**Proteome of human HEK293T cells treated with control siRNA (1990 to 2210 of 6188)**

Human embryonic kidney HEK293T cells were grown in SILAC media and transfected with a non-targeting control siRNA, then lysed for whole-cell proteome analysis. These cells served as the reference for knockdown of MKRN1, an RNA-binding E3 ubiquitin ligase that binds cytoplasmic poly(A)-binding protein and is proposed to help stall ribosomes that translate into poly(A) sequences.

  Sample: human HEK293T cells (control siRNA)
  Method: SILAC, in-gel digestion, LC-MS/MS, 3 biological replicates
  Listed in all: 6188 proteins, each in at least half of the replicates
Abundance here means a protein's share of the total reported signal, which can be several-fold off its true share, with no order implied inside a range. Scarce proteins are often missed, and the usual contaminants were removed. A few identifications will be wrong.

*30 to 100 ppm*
gene,accession,protein
AAAS,Q9NRG9,Aladin
AARSD1,Q9BTE6,Alanyl-tRNA editing protein Aarsd1
ABCC1,P33527,Multidrug resistance-associated protein 1
ABHD10,Q9NUJ1,"Palmitoyl-protein thioesterase ABHD10, mitochondrial"
ACOT13,Q9NPJ3,Acyl-coenzyme A thioesterase 13
ACOT9,Q9Y305,"Acyl-coenzyme A thioesterase 9, mitochondrial"
ACSL4,O60488,Long-chain-fatty-acid--CoA ligase 4
ACTR1B,P42025,Beta-centractin
ADPGK,Q9BRR6,ADP-dependent glucokinase
AGK,Q53H12,"Acylglycerol kinase, mitochondrial"
ALDH16A1,Q8IZ83,Aldehyde dehydrogenase family 16 member A1
AMPD2,Q01433,AMP deaminase 2
ANLN,Q9NQW6,Anillin
AP3M1,Q9Y2T2,AP-3 complex subunit mu-1
ARF4,P18085,ADP-ribosylation factor 4
ARF5,P84085,ADP-ribosylation factor 5
ARFGAP1,Q8N6T3,ADP-ribosylation factor GTPase-activating protein 1
ARFGAP2,Q8N6H7,ADP-ribosylation factor GTPase-activating protein 2
ARFGEF2,Q9Y6D5,Brefeldin A-inhibited guanine nucleotide-exchange protein 2
ARHGAP17,Q68EM7,Rho GTPase-activating protein 17
ARIH2,O95376,E3 ubiquitin-protein ligase ARIH2
ASH2L,Q9UBL3,Set1/Ash2 histone methyltransferase complex subunit ASH2
ATP6V1G1,O75348,V-type proton ATPase subunit G 1
BABAM1,Q9NWV8,BRISC and BRCA1-A complex member 1
BABAM2,Q9NXR7,BRISC and BRCA1-A complex member 2
BAX,Q07812,Apoptosis regulator BAX
BCS1L,Q9Y276,Mitochondrial chaperone BCS1
BRD4,O60885,Bromodomain-containing protein 4
BRIX1,Q8TDN6,Ribosome biogenesis protein BRX1 homolog
BYSL,Q13895,Bystin
CAB39,Q9Y376,Calcium-binding protein 39
CAND2,O75155,Cullin-associated NEDD8-dissociated protein 2
CAPZA2,P47755,F-actin-capping protein subunit alpha-2
CARHSP1,Q9Y2V2,Calcium-regulated heat-stable protein 1
CASP7,P55210,Caspase-7
CCNB1,P14635,G2/mitotic-specific cyclin-B1
CCNT1,O60563,Cyclin-T1
CD63,P08962,CD63 antigen
CDC42BPA,Q5VT25,Serine/threonine-protein kinase MRCK alpha
CDIPT,O14735,CDP-diacylglycerol--inositol 3-phosphatidyltransferase
CDO1,Q16878,Cysteine dioxygenase type 1
CFDP1,Q9UEE9,Craniofacial development protein 1
CHD1L,Q86WJ1,Chromodomain-helicase-DNA-binding protein 1-like
CHMP4A,E9PQI5,Charged multivesicular body protein 4A
CIRBP,Q14011,Cold-inducible RNA-binding protein
CMAS,Q8NFW8,N-acylneuraminate cytidylyltransferase
CNOT10,Q9H9A5,CCR4-NOT transcription complex subunit 10
CNOT9,Q92600,CCR4-NOT transcription complex subunit 9
COG5,Q9UP83,Conserved oligomeric Golgi complex subunit 5
COX4I1,P13073,"Cytochrome c oxidase subunit 4 isoform 1, mitochondrial"
CPVL,Q9H3G5,Probable serine carboxypeptidase CPVL
CYB5R1,Q9UHQ9,NADH-cytochrome b5 reductase 1
CZIB,Q9NWV4,CXXC motif containing zinc binding protein
DBT,P11182,"Lipoamide acyltransferase component of branched-chain alpha-keto acid dehydrogenase complex, mitochondrial"
DCTN3,O75935,Dynactin subunit 3
DCUN1D5,Q9BTE7,DCN1-like protein 5
DDI2,Q5TDH0,Protein DDI1 homolog 2
DDX41,Q9UJV9,Probable ATP-dependent RNA helicase DDX41
DHCR7,Q9UBM7,7-dehydrocholesterol reductase
DHFR,P00374,Dihydrofolate reductase
DHRS4,Q9BTZ2,Dehydrogenase/reductase SDR family member 4
DHTKD1,Q96HY7,2-oxoadipate dehydrogenase complex component E1
DIAPH2,O60879,Protein diaphanous homolog 2
DICER1,Q9UPY3,Endoribonuclease Dicer
DOCK11,Q5JSL3,Dedicator of cytokinesis protein 11
DPY30,Q9C005,Protein dpy-30 homolog
DTD1,Q8TEA8,D-aminoacyl-tRNA deacylase 1
DYNLL1,P63167,"Dynein light chain 1, cytoplasmic"
EBNA1BP2,Q99848,Probable rRNA-processing protein EBP2
ELP3,Q9H9T3,Elongator complex protein 3
EPN1,Q9Y6I3,Epsin-1
EXOC1,Q9NV70,Exocyst complex component 1
EXOC5,O00471,Exocyst complex component 5
EXOC8,Q8IYI6,Exocyst complex component 8
EXOSC2,Q13868,Exosome complex component RRP4
EXOSC6,Q5RKV6,Exosome complex component MTR3
FAHD2A,Q96GK7,"Oxaloacetate tautomerase FAHD2A, mitochondrial"
FAM169A,Q9Y6X4,Soluble lamin-associated protein of 75 kDa
FBL,P22087,rRNA 2'-O-methyltransferase fibrillarin
FDXR,P22570,"NADPH:adrenodoxin oxidoreductase, mitochondrial"
FLAD1,Q8NFF5,FAD synthase
FN3KRP,Q9HA64,Ketosamine-3-kinase
FOCAD,Q5VW36,Focadhesin
GCLC,P48506,Glutamate--cysteine ligase catalytic subunit
GLA,P06280,Alpha-galactosidase A
GLB1,P16278,Beta-galactosidase
GNE,Q9Y223,Bifunctional UDP-N-acetylglucosamine 2-epimerase/N-acetylmannosamine kinase
GNS,P15586,N-acetylglucosamine-6-sulfatase
HAUS6,Q7Z4H7,HAUS augmin-like complex subunit 6
HAX1,O00165,HCLS1-associated protein X-1
IK,Q13123,Protein Red
IKBIP,Q70UQ0,Inhibitor of nuclear factor kappa-B kinase-interacting protein
INA,Q16352,Alpha-internexin
INPPL1,O15357,"Phosphatidylinositol 3,4,5-trisphosphate 5-phosphatase 2"
INTS1,Q8N201,Integrator complex subunit 1
IRGQ,Q8WZA9,Immunity-related GTPase family Q protein
IVD,P26440,"Isovaleryl-CoA dehydrogenase, mitochondrial"
IWS1,Q96ST2,Protein IWS1 homolog
KPNA6,O60684,Importin subunit alpha-7
LIG1,P18858,DNA ligase 1
LRP1,Q07954,Prolow-density lipoprotein receptor-related protein 1
LRRC8E,Q6NSJ5,Volume-regulated anion channel subunit LRRC8E
LSM14A,Q8ND56,Protein LSM14 homolog A
LTV1,Q96GA3,Protein LTV1 homolog
MAP2K4,P45985,Dual specificity mitogen-activated protein kinase kinase 4
MAP4K4,O95819,Mitogen-activated protein kinase kinase kinase kinase 4
MAVS,Q7Z434,Mitochondrial antiviral-signaling protein
ME1,P48163,NADP-dependent malic enzyme
MED14,O60244,Mediator of RNA polymerase II transcription subunit 14
MEPCE,Q7L2J0,7SK snRNA methylphosphate capping enzyme
METAP2,P50579,Methionine aminopeptidase 2
METTL1,Q9UBP6,tRNA (guanine-N(7)-)-methyltransferase
MICALL1,Q8N3F8,MICAL-like protein 1
MIX23,Q4VC31,Protein MIX23
MRPL11,Q9Y3B7,Large ribosomal subunit protein uL11m
MRPL39,Q9NYK5,Large ribosomal subunit protein mL39
MRPS15,P82914,Small ribosomal subunit protein uS15m
MRPS23,Q9Y3D9,Small ribosomal subunit protein mS23
MRPS25,P82663,Small ribosomal subunit protein mS25
MRPS31,Q92665,Small ribosomal subunit protein mS31
MRPS35,P82673,Small ribosomal subunit protein mS35
MT-CO2,P00403,Cytochrome c oxidase subunit 2
MXRA7,P84157,Matrix-remodeling-associated protein 7
NABP2,Q9BQ15,SOSS complex subunit B1
NARS2,Q96I59,Asparaginyl-tRNA synthetase
NCAPG2,Q86XI2,Condensin-2 complex subunit G2
NDRG1,Q92597,Protein NDRG1
NDUFA4,O00483,Cytochrome c oxidase subunit NDUFA4
NIPSNAP1,Q9BPW8,Protein NipSnap homolog 1
NKRF,O15226,NF-kappa-B-repressing factor
NOL9,Q5SY16,Polynucleotide 5'-hydroxyl-kinase NOL9
NRBP1,Q9UHY1,Nuclear receptor-binding protein
NUBP2,Q9Y5Y2,Cytosolic Fe-S cluster assembly factor NUBP2
NUDCD1,Q96RS6,NudC domain-containing protein 1
NUDT19,A8MXV4,Acyl-coenzyme A diphosphatase NUDT19
NUP58,Q9BVL2,Nucleoporin p58/p45
P3H1,Q32P28,Prolyl 3-hydroxylase 1
PBK,Q96KB5,Lymphokine-activated killer T-cell-originated protein kinase
PCBD1,P61457,Pterin-4-alpha-carbinolamine dehydratase
PCID2,Q5JVF3,PCI domain-containing protein 2
PDLIM5,Q96HC4,PDZ and LIM domain protein 5
PEA15,Q15121,Astrocytic phosphoprotein PEA-15
PFDN1,O60925,Prefoldin subunit 1
PI4K2A,Q9BTU6,Phosphatidylinositol 4-kinase type 2-alpha
PIGS,Q96S52,GPI-anchor transamidase component PIGS
PIK3R4,Q99570,Phosphoinositide 3-kinase regulatory subunit 4
PIP4K2C,Q8TBX8,Phosphatidylinositol 5-phosphate 4-kinase type-2 gamma
PLCB3,Q01970,"1-phosphatidylinositol 4,5-bisphosphate phosphodiesterase beta-3"
PLIN2,Q99541,Perilipin-2
PLOD1,Q02809,"Procollagen-lysine,2-oxoglutarate 5-dioxygenase 1"
PM20D2,Q8IYS1,Xaa-Arg dipeptidase
PNPO,Q9NVS9,Pyridoxine-5'-phosphate oxidase
POLD2,P49005,DNA polymerase delta subunit 2
POLR1B,Q9H9Y6,DNA-directed RNA polymerase I subunit RPA2
POLR3C,Q9BUI4,DNA-directed RNA polymerase III subunit RPC3
PPCS,Q9HAB8,Phosphopantothenate--cysteine ligase
PPP1CC,P36873,Serine/threonine-protein phosphatase PP1-gamma catalytic subunit
PPP1R10,Q96QC0,Serine/threonine-protein phosphatase 1 regulatory subunit 10
PRCC,Q92733,Proline-rich protein PRCC
PRIM1,P49642,DNA primase small subunit
PRKAA2,P54646,5'-AMP-activated protein kinase catalytic subunit alpha-2
PRXL2A,Q9BRX8,Peroxiredoxin-like 2A
PTGES2,Q9H7Z7,Prostaglandin E synthase 2
PTRHD1,Q6GMV3,Putative peptidyl-tRNA hydrolase PTRHD1
PYM1,Q9BRP8,Partner of Y14 and mago
RAB35,Q15286,Ras-related protein Rab-35
RAB5A,P20339,Ras-related protein Rab-5A
RBBP5,Q15291,Retinoblastoma-binding protein 5
RBM33,Q96EV2,RNA-binding protein 33
RER1,O15258,Protein RER1
RHEB,Q15382,GTP-binding protein Rheb
RIOX2,Q8IUF8,Ribosomal oxygenase 2
RPA3,P35244,Replication protein A 14 kDa subunit
SDE2,Q6IQ49,Splicing regulator SDE2
SEH1L,Q96EE3,Nucleoporin SEH1
SERPINB1,P30740,Leukocyte elastase inhibitor
SETD3,Q86TU7,Actin-histidine N-methyltransferase
SH3BGRL,O75368,Adapter SH3BGRL
SKIC8,Q9GZS3,Superkiller complex protein 8
SKP1,P63208,S-phase kinase-associated protein 1
SMARCAD1,Q9H4L7,SWI/SNF-related matrix-associated actin-dependent regulator of chromatin subfamily A containing DEAD/H box 1
SMPD4,Q9NXE4,Sphingomyelin phosphodiesterase 4
SNX12,Q9UMY4,Sorting nexin-12
SNX9,Q9Y5X1,Sorting nexin-9
SREK1,Q8WXA9,Splicing regulatory glutamine/lysine-rich protein 1
SRSF10,O75494,Serine/arginine-rich splicing factor 10
STXBP1,P61764,Syntaxin-binding protein 1
TARS2,Q9BW92,"Threonine--tRNA ligase, mitochondrial"
TBC1D9B,Q66K14,TBC1 domain family member 9B
TBL2,Q9Y4P3,Transducin beta-like protein 2
TFIP11,Q9UBB9,Tuftelin-interacting protein 11
TIGAR,Q9NQ88,"Fructose-2,6-bisphosphatase TIGAR"
TJAP1,Q5JTD0,Tight junction-associated protein 1
TMEM214,Q6NUQ4,Transmembrane protein 214
TMEM43,Q9BTV4,Transmembrane protein 43
TOLLIP,Q9H0E2,Toll-interacting protein
TOMM40,O96008,Mitochondrial import receptor subunit TOM40 homolog
TRIP10,Q15642,Cdc42-interacting protein 4
TRIP11,Q15643,Thyroid receptor-interacting protein 11
TRIP12,Q14669,E3 ubiquitin-protein ligase TRIP12
TTC28,Q96AY4,Tetratricopeptide repeat protein 28
TTC4,O95801,Tetratricopeptide repeat protein 4
TXNDC12,O95881,Thioredoxin domain-containing protein 12
TXNRD2,Q9NNW7,"Thioredoxin reductase 2, mitochondrial"
UBE2I,P63279,SUMO-conjugating enzyme UBC9
UBE4B,O95155,Ubiquitin conjugation factor E4 B
UBL4A,P11441,Ubiquitin-like protein 4A
UBLCP1,Q8WVY7,Ubiquitin-like domain-containing CTD phosphatase 1
UFSP2,Q9NUQ7,Ufm1-specific protease 2
URB1,O60287,Nucleolar pre-ribosomal-associated protein 1
USP11,P51784,Ubiquitin carboxyl-terminal hydrolase 11
USP19,O94966,Ubiquitin carboxyl-terminal hydrolase 19
USP48,Q86UV5,Ubiquitin carboxyl-terminal hydrolase 48
VAC14,Q08AM6,Protein VAC14 homolog
VPS13A,Q96RL7,Intermembrane lipid transfer protein VPS13A
VPS51,Q9UID3,Vacuolar protein sorting-associated protein 51 homolog
WDR33,Q9C0J8,pre-mRNA 3' end processing protein WDR33
XAB2,Q9HCS7,Pre-mRNA-splicing factor SYF1
YY1,P25490,Transcriptional repressor protein YY1
ZCCHC8,Q6NZY4,Zinc finger CCHC domain-containing protein 8
ZRANB2,O95218,Zinc finger Ran-binding domain-containing protein 2